**PE 34:1**

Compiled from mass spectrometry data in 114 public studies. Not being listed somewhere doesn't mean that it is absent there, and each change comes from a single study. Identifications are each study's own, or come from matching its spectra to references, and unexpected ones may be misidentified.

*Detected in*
* blood plasma (Homo sapiens) — 15 studies
* liver (Mus musculus) — 11 studies
* blood serum (Homo sapiens) — 5 studies
* blood plasma (Mus musculus) — 4 studies
* blood serum (Mus musculus) — 4 studies
* head (Drosophila melanogaster) — 3 studies
* brain (Mus musculus) — 3 studies
* retina (Mus musculus) — 3 studies
* sciatic nerve (Mus musculus) — 3 studies
* blood plasma (Rattus norvegicus) — 3 studies
* HEK293 cells (Homo sapiens) — 2 studies
* Huh-7 Lok cells (Homo sapiens) — 2 studies
* subcutaneous adipose tissue (Homo sapiens) — 2 studies
* liver (Homo sapiens) — 2 studies
* iPSC-derived microglia (Homo sapiens) — 2 studies
* feces (Mus musculus) — 2 studies
* kidney (Mus musculus) — 2 studies
* skeletal muscle (Mus musculus) — 2 studies
* cerebral cortex (Mus musculus) — 2 studies
* heart (Mus musculus) — 2 studies
* eggs (Aedes albopictus) — 1 study
* bulb (Allium sativum) — 1 study
* shoot (Arabidopsis thaliana) — 1 study
* seed (Arabidopsis thaliana) — 1 study
* leaf (Arabidopsis thaliana) — 1 study
* root (Arabidopsis thaliana) — 1 study
* uterine flush (Bos taurus) — 1 study
* follicular fluid (Bos taurus) — 1 study
* duodenum (Canis lupus familiaris) — 1 study
* ileum (Canis lupus familiaris) — 1 study
* colon (Canis lupus familiaris) — 1 study
* rectum (Canis lupus familiaris) — 1 study
* blood plasma (Canis lupus familiaris) — 1 study
* larva (Danio rerio) — 1 study
* fruit (Fragaria x ananassa) — 1 study
* MDA-MB-468 cells (Homo sapiens) — 1 study
* urine (Homo sapiens) — 1 study
* kidney (Homo sapiens) — 1 study
* bronchoalveolar lavage fluid (Homo sapiens) — 1 study
* white adipose tissue (Homo sapiens) — 1 study
* Huh7 cells (Homo sapiens) — 1 study
* GSC 8-11 cells (Homo sapiens) — 1 study
* pancreatic cyst fluid (Homo sapiens) — 1 study
* skeletal muscle (Homo sapiens) — 1 study
* muscle (Homo sapiens) — 1 study
* K562 cells (Homo sapiens) — 1 study
* BT-549 cells (Homo sapiens) — 1 study
* visceral adipose tissue (Homo sapiens) — 1 study
* cerebrospinal fluid (Homo sapiens) — 1 study
* 22Rv1 cells (Homo sapiens) — 1 study
* BE(1)N cells (Homo sapiens) — 1 study
* BE(2) cells (Homo sapiens) — 1 study
* CHLA-122 cells (Homo sapiens) — 1 study
* CHLA-136 cells (Homo sapiens) — 1 study
* CHLA-15 cells (Homo sapiens) — 1 study
* CHLA-20 cells (Homo sapiens) — 1 study
* COG-N-144 cells (Homo sapiens) — 1 study
* COG-N-145 cells (Homo sapiens) — 1 study
* hepatocytes (Homo sapiens) — 1 study
* umbilical cord blood plasma (Homo sapiens) — 1 study
* cord blood plasma (Homo sapiens) — 1 study
* HOG cells (Homo sapiens) — 1 study
* brain organoids (Homo sapiens) — 1 study
* HEK293T cells (Homo sapiens) — 1 study
* neutrophils (Homo sapiens) — 1 study
* hippocampus (Homo sapiens) — 1 study
* MIA PaCa-2 cells (Homo sapiens) — 1 study
* frontal cortex (Homo sapiens) — 1 study
* microglia (Homo sapiens) — 1 study
* A549 cells (Homo sapiens) — 1 study
* leaf (Lactuca sativa) — 1 study
* juvenile whole animal (Metacarcinus magister) — 1 study
* adrenal gland (Mus musculus) — 1 study
* brown adipose tissue (Mus musculus) — 1 study
* ear skin (Mus musculus) — 1 study
* eye (Mus musculus) — 1 study
* small intestine (Mus musculus) — 1 study
* testis (Mus musculus) — 1 study
* white adipose tissue (Mus musculus) — 1 study
* embryonic fibroblasts (Mus musculus) — 1 study
* embryonic stem cells (Mus musculus) — 1 study
* induced pluripotent stem cells (Mus musculus) — 1 study
* cecal contents (Mus musculus) — 1 study
* proximal small intestine (Mus musculus) — 1 study
* distal small intestine (Mus musculus) — 1 study
* peritoneal macrophages (Mus musculus) — 1 study
* bone marrow-derived macrophages (Mus musculus) — 1 study
* dorsal root ganglion (Mus musculus) — 1 study
* macrophages (Mus musculus) — 1 study
* epididymal adipose tissue (Mus musculus) — 1 study
* cecum (Mus musculus) — 1 study
* cecum (Mus musculus with Bacteroides thetaiotaomicron) — 1 study
* RAW264.7 cells (Mus musculus) — 1 study
* entorhinal cortex (Mus musculus) — 1 study
* primary visual cortex (Mus musculus) — 1 study
* cortical neurons (Mus musculus) — 1 study
* activated B cells (Mus musculus) — 1 study
* CH12 cells (Mus musculus) — 1 study
* spinal cord (Mus musculus) — 1 study
* mPDAC1 cells (Mus musculus) — 1 study
* pancreatic tumor cancer cells (Mus musculus) — 1 study
* pancreatic cancer cells (Mus musculus) — 1 study
* embryonic cerebral cortex (Mus musculus) — 1 study
* CD4+ T cells (Mus musculus) — 1 study
* microglia (Mus musculus) — 1 study
* cortex (Mus musculus) — 1 study
* leaf (Ocimum basilicum) — 1 study
* supraspinatus muscle (Rattus norvegicus) — 1 study
* distal colon (Rattus norvegicus) — 1 study
* colon (Rattus norvegicus) — 1 study
* intestinal neoplasm (Rattus norvegicus) — 1 study
* blood serum (Rattus norvegicus) — 1 study
* hippocampus (Rattus norvegicus) — 1 study
* gastrocnemius muscle (Rattus norvegicus) — 1 study
* heart (Rattus norvegicus) — 1 study
* kidney (Rattus norvegicus) — 1 study
* lung (Rattus norvegicus) — 1 study
* liver (Rattus norvegicus) — 1 study
* cultured cells (Saccharomyces cerevisiae) — 1 study
* adult female worms (Schistosoma mansoni) — 1 study

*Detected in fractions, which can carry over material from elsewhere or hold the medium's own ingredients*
* corpus luteum, lipid droplets (Bos taurus) — 1 study
* culture medium (Cricetulus griseus) — 1 study
* frontal cortex, extracellular vesicles (Homo sapiens) — 1 study
* RAW264.7 cells, dense microsomes (Mus musculus) — 1 study
* RAW264.7 cells, mitochondria (Mus musculus) — 1 study
* RAW264.7 cells, nucleus (Mus musculus) — 1 study
* RAW264.7 cells, plasma membrane (Mus musculus) — 1 study
* gastrocnemius muscle, mitochondria (Rattus norvegicus) — 1 study

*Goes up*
* blood plasma of male C57BL/6 mice; diet reversal to 10% fat vs continued high-fat diet, at 24 weeks: 2.8-fold (n=8)
* blood plasma of fasted adult Beagle dogs in the prednisolone study; prednisolone (3 days) vs before treatment: 2.9-fold (n=8)
* plasma of pregnant women; delivery vs first trimester: 1.6-fold (n=44)
* plasma of female mice with experimental autoimmune encephalomyelitis; lauric acid-rich diet vs normal chow, both with vehicle: 2.2-fold (n=9)
* blood plasma of rats fed a low-fat control diet; after meal vs before meal, control low-fat diet: 2.8-fold (n=10)
* blood plasma of rats fed a high-fat diet; after meal vs before meal, high-fat diet: 4.3-fold (n=10)
* blood plasma of Ldlr-/- mice fed a high-fat diet enriched in trans unsaturated fatty acids vs blood plasma of Ldlr-/- mice fed a high-fat diet enriched in cis unsaturated fatty acids; trans vs cis unsaturated high-fat diet: 1.6-fold (n=10)
* cecal contents of germ-free mice; humanization with healthy human stool vs germ-free: 6-fold (n=4)
* feces of adult C57BL/6 mice; Altered Schaedler Flora colonization vs germ-free: 3.1-fold (n=7)
* heart of 75-day-old mice; CHCHD10 S55L mutant vs wild type, both on control diet: 3-fold (n=8)
* liver of Ldlr-/- mice; trans-fatty-acid vs cis-fatty-acid high-fat diet: 1.6-fold (n=10)
* FACS-sorted microglia from brains of mice; APP knock-in vs no APP knock-in, wild-type Gpr34, 16 months old: 1.6-fold (n=6)
* KrasG12D; Trp53-null mouse pancreatic ductal adenocarcinoma cells (mPDAC1) cultured in RPMI-1640; lipid-depleted vs lipid-replete serum, in RPMI: 2.5-fold (n=3)
* KrasG12D; Trp53-null mouse pancreatic ductal adenocarcinoma cells (mPDAC1) cultured in TIFM; lipid-depleted vs lipid-replete serum, in TIFM: 2.5-fold (n=3)
* upper-ground parts of 17-day-old Arabidopsis thaliana Col-0 plants grown on agar plates; heat stress (38 °C, 1 day) vs control (22 °C): 2-fold (n=3)
* left supraspinatus muscle of rats; 30 days after rotator cuff tear vs before tear: 1.9-fold (n=5)
* white adipose tissue of adult male F344 rats; 8 weeks of endurance training vs sedentary control: 2.2-fold (n=5)

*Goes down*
* blood plasma of male C57BL/6 mice; high-fat diet vs control diet, at 16 weeks: 2.4-fold (n=10)
* blood plasma of male C57BL/6 mice; high-fat diet vs control diet, at 24 weeks: 3.5-fold (n=8)
* heart of 75-day-old mice; high fat diet vs control diet, in CHCHD10 S55L heterozygous mice: 2.3-fold (n=8)
* human K562 cells; 1000 nM methotrexate (24 h) vs vehicle: 1.8-fold (n=10)
* liver of adult male C57BL/6J mice; high fat diet vs low fat diet, both with vehicle: 1.9-fold (n=12)
* liver of Ldlr-/- mice; myriocin vs no myriocin, both on trans-fatty-acid high-fat diet: 1.6-fold (n=10)

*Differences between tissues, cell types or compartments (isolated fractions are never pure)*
* Canis lupus familiaris; colon vs ileum: 4-fold higher (n=6)
* Homo sapiens; cord blood vs first trimester maternal plasma: 2.6-fold lower (n=44)